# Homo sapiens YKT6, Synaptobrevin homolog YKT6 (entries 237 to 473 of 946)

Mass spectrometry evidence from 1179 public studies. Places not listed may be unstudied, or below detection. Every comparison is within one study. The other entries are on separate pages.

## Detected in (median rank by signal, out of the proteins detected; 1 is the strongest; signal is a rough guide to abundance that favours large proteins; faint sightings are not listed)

SaOS-2 cells; rank 1700 of 7000 (1 study)
PL-21 cells; rank 1500 of 5700 (1 study)
RPE1 cells; rank 1200 of 3800 (4 studies, 670 to 1700)
fibroblasts (Homo sapiens with Human betaherpesvirus 5); rank 1700 of 6900 (1 study)
HT-29 cells; rank 1800 of 7500 (5 studies, 1400 to 2100)
MRC-5 cells; rank 1200 of 3500 (3 studies, 600 to 1400)
HAP1 cells; rank 1700 of 7100 (10 studies, middle half 1400 to 1800)
cardiac fibroblasts; rank 1100 of 3200 (2 studies, 1100 to 1200)
teratoma; rank 1200 of 3400 (1 study)
iPSC-derived cortical neurons; rank 1500 of 5500 (2 studies, 790 to 2200)
Caco-2 cells; rank 1500 of 5700 (4 studies, 1400 to 4600)
KGN cells; rank 1300 of 4100 (3 studies, 1000 to 1500)
iPSC-derived cardiomyocytes; rank 1600 of 6000 (7 studies, 740 to 2400)
pancreas; rank 1400 of 4500 (5 studies, 480 to 1700)
sperm; rank 1400 of 5000 (5 studies, 1300 to 2500)
cancer-associated fibroblasts; rank 1700 of 6700 (2 studies, 1600 to 1800)
OV81.2 cells; rank 1700 of 7200 (1 study)
iPSC-derived neural cells; rank 1900 of 8300 (1 study)
midbrain organoids; rank 1400 of 4400 (2 studies, 940 to 1800)
mobilized peripheral blood CD34+ cells; rank 1900 of 8300 (1 study)
BT-549 cells; rank 1600 of 5900 (4 studies, 1100 to 2100)
bronchoalveolar lavage fluid; rank 1200 of 3200 (2 studies, 1100 to 1200)
U-87 MG cells; rank 1500 of 5200 (4 studies, 520 to 1800)
A549-hACE2 cells; rank 1700 of 6700 (1 study)
mammary epithelial and breast cancer cell lines; rank 1400 of 4300 (1 study)
dermal fibroblasts; rank 1500 of 5300 (10 studies, middle half 970 to 1900)
Panc-1 cells; rank 1600 of 6200 (6 studies, 980 to 2100)
keratinocytes; rank 1400 of 4200 (5 studies, 720 to 1500)
WI-38 cells; rank 1000 of 2500 (1 study)
A549-hACE2 cells (Homo sapiens with Severe acute respiratory syndrome coronavirus 2); rank 1700 of 6700 (1 study)
neutrophils; rank 1100 of 2900 (5 studies, 740 to 2000)
proximal tubular epithelial cells; rank 1700 of 6400 (1 study)
OMM2.5 cells; rank 1200 of 3400 (1 study)
NCI-H838 cells; rank 1200 of 3100 (1 study)
frontal cortex; rank 1300 of 3700 (5 studies, 1000 to 2000)
SK-N-BE(2) cells; rank 1700 of 6600 (2 studies, 1400 to 2000)
HPAC cells; rank 1700 of 6100 (1 study)
endothelial cells; rank 1400 of 4300 (1 study)
1BR3-hTERT cells; rank 1800 of 7400 (1 study)
RPMI-8226 cells; rank 1700 of 6200 (2 studies, 1200 to 2100)
foreskin fibroblasts; rank 1200 of 3000 (3 studies, 740 to 1600)
hTERT RPE-1 cells; rank 1800 of 7100 (3 studies, 1200 to 1800)
urine; rank 1000 of 2300 (1 study)
coronary artery endothelial cells; rank 1500 of 4800 (1 study)
myoblasts; rank 1100 of 2700 (2 studies, 970 to 1300)
embryoid bodies; rank 1800 of 7200 (1 study)
NB1 cells; rank 2000 of 8300 (2 studies, 1400 to 2500)
A549-ACE2 cells; rank 1600 of 5700 (3 studies, 1400 to 2000)
synovial fibroblasts; rank 1700 of 6000 (1 study)
cortical organoids; rank 1500 of 4800 (5 studies, 480 to 1600)
trophoblast stem cells; rank 1600 of 5200 (2 studies, 1500 to 1700)
exocrine pancreas; rank 1700 of 5800 (2 studies, 1200 to 2100)
fibroblasts (Homo sapiens with Murine respirovirus); rank 1900 of 7300 (1 study)
HFFF-TERT fibroblasts (Homo sapiens with Human betaherpesvirus 5); rank 1800 of 7000 (2 studies)
aortic valve; rank 1300 of 3800 (1 study)
AsPC-1 cells; rank 1600 of 5300 (2 studies, 1100 to 2000)
JeKo-1 cells; rank 1600 of 5500 (1 study)
A549 cells (Homo sapiens with Severe acute respiratory syndrome coronavirus 2); rank 1400 of 4100 (4 studies, 710 to 1900)
N/TERT keratinocytes; rank 1500 of 4700 (1 study)
LUHMES cells; rank 1500 of 4700 (2 studies)
NB4 cells; rank 1500 of 4900 (2 studies, 1500 to 1600)
HFF-1 cells; rank 1500 of 4700 (4 studies, 730 to 2100)
SK-N-SH cells (Homo sapiens with West Nile virus); rank 1200 of 3200 (1 study)
gastric cancer cell lines; rank 1900 of 7500 (1 study)
hepatocyte-like cells; rank 1300 of 3300 (1 study)
glioblastoma stem cells; rank 1300 of 3400 (1 study)
IMR-32 cells; rank 1200 of 3200 (1 study)
Hep3B2.1-7 cells; rank 1800 of 6600 (1 study)
dental pulp stem cells; rank 1500 of 4400 (1 study)
oral squamous cell carcinoma; rank 1500 of 4600 (1 study)
PNT1A cells; rank 1600 of 5300 (1 study)
dermal microvascular endothelial cells; rank 1800 of 6700 (2 studies, 1500 to 2100)
GSC456 glioblastoma stem cells; rank 1900 of 7000 (1 study)
reticulocytes; rank 760 of 1200 (1 study)
MIA PaCa-2 cells; rank 1700 of 5600 (10 studies, middle half 1300 to 1900)
HCT116 cells; rank 1700 of 5700 (29 studies, middle half 1500 to 2100)
BT-474 cells; rank 1700 of 5800 (4 studies, 1100 to 2300)
LS180 cells; rank 2300 of 11000 (1 study)
DU145 cells; rank 1800 of 6200 (2 studies)
BT40 cells; rank 1500 of 4600 (1 study)
Panc 10.05 cells; rank 1700 of 5500 (1 study)
SUM159PT cells; rank 1700 of 5600 (4 studies, 1400 to 3100)
ovarian tumor; rank 1900 of 7300 (3 studies, 1600 to 2000)
kidney; rank 1400 of 3800 (2 studies, 1300 to 1500)
Jurkat cells; rank 1800 of 6500 (15 studies, middle half 1500 to 2100)
T-REx-293 cells; rank 1900 of 7100 (2 studies, 1400 to 2400)
pelvis; rank 1700 of 5400 (1 study)
NCI-H660 cells; rank 2200 of 9500 (1 study)
pancreatic tumor; rank 2000 of 7600 (3 studies, 1100 to 3200)
AMO-1 cells; rank 1700 of 5300 (1 study)
MM6 cells; rank 1800 of 5900 (1 study)
HEK293 cells; rank 1800 of 6000 (43 studies, middle half 1600 to 2500)
Mono-Mac-6 cells; rank 1800 of 6000 (1 study)
CaOV3 cells; rank 1600 of 5000 (1 study)
type 2 skeletal muscle fibers; rank 1000 of 1900 (1 study)
Caki-1 cells; rank 1300 of 3400 (1 study)
lung; rank 1800 of 5800 (5 studies, 1400 to 1900)
prostate cancer cells; rank 2100 of 8400 (2 studies, 1500 to 2700)
pancreatic cancer cells; rank 1800 of 6300 (3 studies, 1200 to 1900)
iPSC-derived cardiac cells; rank 1900 of 6800 (1 study)
stem cell-derived cardiomyocyte aggregates; rank 1500 of 4000 (1 study)
EBC-1 cells; rank 2000 of 7100 (1 study)
MV4-11 cells; rank 1900 of 6300 (6 studies, 1300 to 2100)
A-498 cells; rank 1700 of 5300 (2 studies, 1200 to 2200)
liver spheroids; rank 1800 of 5900 (1 study)
T24 cells; rank 1800 of 5700 (3 studies, 1400 to 1900)
mature monocyte-derived dendritic cells; rank 1400 of 3800 (1 study)
ovarian carcinoma; rank 1600 of 4400 (1 study)
organotypic epidermis; rank 1900 of 6700 (1 study)
head and neck squamous cell carcinoma tumor; rank 2200 of 9200 (1 study)
Tig120 fibroblasts; rank 1400 of 3500 (1 study)
skeletal muscle myotubes; rank 1400 of 3400 (2 studies, 1200 to 1600)
Huh7 cells (Homo sapiens with Severe acute respiratory syndrome coronavirus 2); rank 1800 of 5900 (2 studies, 1100 to 2500)
K562 cells; rank 1800 of 6100 (21 studies, middle half 1700 to 2200)
trigeminal ganglion; rank 1100 of 2300 (1 study)
SK-N-BE(2)-C cells; rank 1600 of 4700 (1 study)
SK-N-SH cells; rank 1400 of 3300 (1 study)
Caco-2 cells (Homo sapiens with Severe acute respiratory syndrome coronavirus 2); rank 1700 of 5100 (4 studies, 1500 to 1800)
MCF-7 cells; rank 1600 of 4800 (26 studies, middle half 1400 to 2000)
SD-1 cells; rank 1800 of 5700 (1 study)
B cells; rank 1700 of 4900 (2 studies, 540 to 2800)
Ishikawa cells; rank 1700 of 5400 (2 studies, 1700 to 1800)
OE33 cells; rank 1600 of 4600 (2 studies, 890 to 2300)
interventricular septum; rank 1800 of 5400 (1 study)
tumor interstitial fluid; rank 1100 of 2200 (1 study)
vertebra; rank 1800 of 5700 (1 study)
monocyte-derived macrophages; rank 1700 of 5000 (8 studies, middle half 1400 to 2100)
osteoblasts; rank 2000 of 7100 (1 study)
low-grade serous ovarian carcinoma cell lines; rank 1800 of 5500 (1 study)
RD cells; rank 2100 of 7700 (2 studies, 1100 to 3100)
SUP-T1 cells; rank 1200 of 2700 (2 studies, 1000 to 1400)
myotubes; rank 1400 of 3500 (2 studies, 1200 to 1600)
MKN cells; rank 1100 of 2200 (1 study)
blood; rank 1400 of 3400 (1 study)
ACHN cells; rank 1400 of 3400 (1 study)
NLF cells; rank 1400 of 3600 (1 study)
pericytes; rank 1900 of 6500 (1 study)
GP2d cells; rank 1900 of 6200 (1 study)
epithelial cells; rank 1300 of 2900 (1 study)
U937 cells; rank 1800 of 5800 (5 studies, 1200 to 1900)
HGEK-16 gingival keratinocytes (Homo sapiens with Aggregatibacter actinomycetemcomitans); rank 1400 of 3300 (1 study)
KMS-34 cells; rank 1700 of 4700 (1 study)
WaGa cells (Homo sapiens with Merkel cell polyomavirus); rank 1600 of 4200 (1 study)
valve interstitial cells; rank 2100 of 7600 (1 study)
diffuse intrinsic pontine glioma cells; rank 1400 of 3300 (1 study)
SK-N-BE(2) cells (Homo sapiens with Human alphaherpesvirus 3); rank 1800 of 5600 (1 study)
MOLT-4 cells; rank 1800 of 5600 (2 studies, 1200 to 2400)
exocrine pancreas parenchyma; rank 1200 of 2500 (1 study)
Hs 578T cells; rank 1800 of 5600 (2 studies, 1700 to 2000)
carotid atherosclerotic plaque; rank 1600 of 4400 (1 study)
SW1990 cells; rank 2100 of 7000 (1 study)
ventricular zone; rank 1300 of 2600 (1 study)
SK-HEP-1 cells; rank 1500 of 3600 (1 study)
bone marrow mesenchymal stromal cells; rank 1700 of 4800 (2 studies, 1400 to 2000)
anterior lens capsule; rank 1800 of 5500 (1 study)
platelets; rank 1500 of 3500 (5 studies, 160 to 2300)
RKO cells; rank 1800 of 5200 (9 studies, middle half 1700 to 1900)
LPS141 cells; rank 2000 of 6600 (1 study)
skin mast cells; rank 1300 of 2900 (1 study)
KM12L4a cells; rank 1900 of 5600 (1 study)
HEK293T cells; rank 1900 of 5500 (38 studies, middle half 1500 to 2600)
bronchial epithelial cells (Homo sapiens with Severe acute respiratory syndrome-related coronavirus); rank 1800 of 5400 (1 study)
Kasumi-1 cells; rank 1700 of 4500 (3 studies, 1200 to 2400)
mature monocyte-derived dendritic cells (Homo sapiens with human herpesvirus 1); rank 1600 of 3800 (1 study)
22Rv1 cells; rank 1800 of 5200 (7 studies, 1200 to 2400)
MAST109 cells; rank 2400 of 8700 (1 study)
bone marrow stromal stem cells; rank 1500 of 3700 (1 study)
HFFF-TERT fibroblasts (Homo sapiens with human cytomegalovirus); rank 1900 of 5800 (1 study)
MelJuSo cells; rank 1800 of 5000 (2 studies, 1700 to 1900)
skin; rank 1500 of 3400 (7 studies, 640 to 2700)
Ramos cells; rank 1700 of 4500 (5 studies, 850 to 3600)
293T cells (Homo sapiens with Severe acute respiratory syndrome coronavirus 2); rank 2200 of 7600 (1 study)
2102Ep cells; rank 1400 of 3200 (1 study)
HFF-1 cells (Homo sapiens with Human betaherpesvirus 5); rank 1800 of 5100 (1 study)
CD8+ CAR-T cells; rank 2000 of 6400 (1 study)
differentiated neurons; rank 1400 of 3200 (1 study)
pancreatic islets; rank 1700 of 4700 (3 studies, 1600 to 2100)
HBEC3-KT cells; rank 1700 of 4600 (1 study)
SKM-1 cells; rank 2000 of 6000 (1 study)
A1847 cells; rank 1700 of 4400 (1 study)
NUGC cells; rank 1200 of 2200 (1 study)
breast tumor; rank 1700 of 4400 (6 studies, 1200 to 2800)
OCI-AML3 cells; rank 1700 of 4300 (3 studies, 1700 to 2600)
Mast97 cells; rank 2400 of 8700 (1 study)
HepG2 cells; rank 2100 of 6700 (17 studies, middle half 1700 to 2700)
imBMEP-A cells; rank 1500 of 3500 (1 study)
colorectal tumor; rank 1600 of 4000 (3 studies, 1400 to 1700)
WPMY-1 cells; rank 1400 of 3100 (1 study)
meninges; rank 1400 of 2800 (2 studies, 1100 to 1600)
PeTa cells; rank 1600 of 3700 (1 study)
UM-UC-3 cells; rank 1700 of 4100 (2 studies, 1400 to 2000)
HepaRG cells; rank 1200 of 2000 (1 study)
MCF10A cells; rank 2100 of 6300 (7 studies, 1600 to 3500)
PANC-1 and stellate cell co-culture; rank 1200 of 2200 (1 study)
TIG-3 cells; rank 2200 of 6700 (1 study)
umbilical vein endothelial cells; rank 2000 of 5600 (4 studies, 1600 to 2800)
MDA-MB-231 cells; rank 1900 of 4900 (30 studies, middle half 1500 to 2700)
BE(2)-C cells; rank 2000 of 5400 (2 studies, 1500 to 2400)
peripheral blood mononuclear cells; rank 2100 of 6100 (4 studies, 1700 to 3200)
MEL202 R625G-DEG cells; rank 2400 of 7900 (1 study)
ECRF24 cells; rank 1500 of 3300 (1 study)
iPSC-derived podocytes; rank 1600 of 3400 (1 study)
dermis; rank 1300 of 2500 (2 studies, 920 to 1800)
tear fluid; rank 1500 of 3100 (3 studies, 1400 to 1900)
glioblastoma primary cells; rank 1500 of 3200 (1 study)
THP-1 cells; rank 2100 of 6000 (11 studies, middle half 1500 to 2400)
THP-1 macrophages; rank 1900 of 4900 (7 studies, 600 to 2500)
fibroblasts (Homo sapiens with human cytomegalovirus); rank 2200 of 6600 (1 study)
HGEK-16 gingival keratinocytes (Homo sapiens with Aggregatibacter aphrophilus); rank 1500 of 3300 (1 study)
cultured cancer cells; rank 2500 of 8300 (1 study)
KYSE-270 cells; rank 2400 of 8300 (1 study)
iPSC-derived midbrain progenitor cells; rank 2200 of 6700 (1 study)
intestinal organoid monolayers (Homo sapiens with microbial community); rank 2200 of 6300 (1 study)
Huh7 cells; rank 2300 of 7400 (9 studies, middle half 2100 to 2600)
MOLM-13 cells; rank 2100 of 5800 (3 studies, 2000 to 2100)
colon; rank 1800 of 4400 (6 studies, 1400 to 3000)
giant cell tumor of bone cells; rank 2300 of 7000 (1 study)
HCT-15 cells; rank 2100 of 5900 (2 studies, 1700 to 2500)
Huh1 cells; rank 2100 of 5900 (2 studies, 1700 to 2500)
HEL cells; rank 2000 of 5500 (1 study)
Caki-2 cells; rank 1600 of 3300 (1 study)
HUVEC-CS cells; rank 2100 of 5900 (1 study)
PSN1 cells; rank 2600 of 8900 (1 study)
EA.hy926 cells; rank 2400 of 7900 (2 studies, 1600 to 3300)
PLB-985 cells; rank 2100 of 5900 (1 study)
EOL-1 cells; rank 2100 of 5900 (1 study)
pancreatic stroma; rank 2000 of 5300 (1 study)
bronchial epithelial cells (Homo sapiens with Severe acute respiratory syndrome coronavirus 2); rank 2000 of 5400 (1 study)
293T cells; rank 2000 of 5400 (2 studies, 1700 to 2300)
SK-BR-3 cells; rank 2000 of 5600 (3 studies, 1700 to 2500)
bone marrow mesenchymal stem cells; rank 1700 of 4000 (3 studies, 950 to 2200)
liver metastasis; rank 2300 of 7000 (1 study)
HL-60 cells; rank 2000 of 5500 (4 studies, 1200 to 2700)
fibroblastic foci; rank 1400 of 2700 (1 study)
KCNR cells; rank 2600 of 8700 (1 study)
CD4+ CAR-T cells; rank 2000 of 5100 (1 study)
LNCaP cells; rank 2200 of 6100 (6 studies, 1500 to 3100)